**NADP-dependent glyceraldehyde-3-phosphate dehydrogenase (ALDH11A3), Arabidopsis thaliana**

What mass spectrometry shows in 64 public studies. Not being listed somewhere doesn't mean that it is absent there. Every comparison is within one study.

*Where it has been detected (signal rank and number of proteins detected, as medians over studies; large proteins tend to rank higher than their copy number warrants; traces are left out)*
* leaf epidermis  rank 51 of 3700 (1 study)
* leaf epidermis (Arabidopsis thaliana with Fusarium graminearum)  rank 66 of 3600 (1 study)
* shoot  rank 240 of 4100 (6 studies, 70 to 410)
* rosette  rank 230 of 2500 (5 studies, 130 to 440)
* seedling  rank 290 of 3900 (20 studies, middle half 230 to 410)
* leaf  rank 250 of 2100 (17 studies, middle half 150 to 300)
* seedling (Arabidopsis thaliana with Actinacidiphila cocklensis)  rank 360 of 2400 (1 study)
* whole plant  rank 520 of 4600 (5 studies, 260 to 1600)
* seed  rank 540 of 4400 (2 studies, 370 to 700)
* seedling (Arabidopsis thaliana with Actinacidiphila bryophytorum)  rank 410 of 2400 (1 study)
* dry seed  rank 980 of 2800 (1 study)
* root  rank 2700 of 6600 (3 studies, 1300 to 3400)

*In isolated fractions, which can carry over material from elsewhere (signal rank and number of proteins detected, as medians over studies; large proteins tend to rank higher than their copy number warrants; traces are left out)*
* cotyledon, soluble fraction  rank 58 of 1800 (1 study)
* leaf, apoplastic fluid  rank 130 of 1300 (1 study)
* leaf apoplast, apoplastic fluid (Arabidopsis thaliana with Albugo laibachii)  rank 220 of 2000 (1 study)
* seed, polysomes  rank 350 of 5300 (1 study)
* seed, monosomes  rank 460 of 6300 (1 study)
* leaf, ammonium sulfate fraction  rank 220 of 1300 (1 study)
* leaf apoplast, apoplastic fluid  rank 240 of 1400 (2 studies)
* leaf, membranes  rank 350 of 2600 (1 study)
* leaf apoplast, apoplastic fluid (Arabidopsis thaliana with Albugo candida)  rank 370 of 2000 (1 study)
* hypocotyl, cytosol  rank 560 of 2900 (1 study)
* inflorescence, nuclei-enriched extract  rank 670 of 3200 (1 study)

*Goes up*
* Cvi-0 vs Col-0, imbibed seeds, monosomal fraction, in seeds of Arabidopsis thaliana accession Cvi-0 vs seeds of Arabidopsis thaliana accession Col-0: 2.6-fold (n=3)
* 48 h white light vs 0 h (etiolated), in whole seedlings of Arabidopsis thaliana Col-0 grown 3 days in the dark: 1.9-fold (n=3)
* 72 h white light vs 0 h (etiolated), in whole seedlings of Arabidopsis thaliana Col-0 grown 3 days in the dark: 1.7-fold (n=3)
* 96 h white light vs 0 h (etiolated), in whole seedlings of Arabidopsis thaliana Col-0 grown 3 days in the dark: 1.8-fold (n=3)
* light-grown vs dark-grown, in Arabidopsis thaliana cell suspension cultures: quantified only in light (n=4)

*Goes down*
* imbibed (48 h) vs freshly harvested seeds, polysomal fraction, in seeds of Arabidopsis thaliana accession Col-0: 3.6-fold (n=3)
* var1-1 mutant vs wild type, under cold stress at 12 °C, in whole Arabidopsis thaliana plants: 1.6-fold (n=3)
* 48 h phosphate resupply vs continued phosphate starvation, in shoots of Arabidopsis thaliana seedlings: 1.6-fold (n=4)
* nitrogen starvation vs control with nitrogen, in Arabidopsis thaliana Col-0 plants: 1.5-fold (n=4)

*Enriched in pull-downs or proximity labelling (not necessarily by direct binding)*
* TurboID-YFP-LTI6b pull-down vs untagged rhm1-1 background, in streptavidin pull-downs from biotin-treated rhm1-1 mutant seedlings expressing TurboID-YFP-LTI6b vs streptavidin pull-downs from biotin-treated rhm1-1 mutant seedlings without TurboID construct: 2.9-fold (n=3)